# Equus caballus CCDC25, coiled-coil domain containing 25

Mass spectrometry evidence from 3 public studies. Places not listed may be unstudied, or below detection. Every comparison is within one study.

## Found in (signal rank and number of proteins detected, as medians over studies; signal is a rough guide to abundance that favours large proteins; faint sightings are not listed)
myofibroblasts	rank 1700 of 3200 (1 study)
left atrium	rank 2900 of 4500 (1 study)
right ventricle	rank 3000 of 4600 (1 study)
right atrium	rank 3100 of 4800 (1 study)
superficial digital flexor tendon	rank 3200 of 4600 (1 study)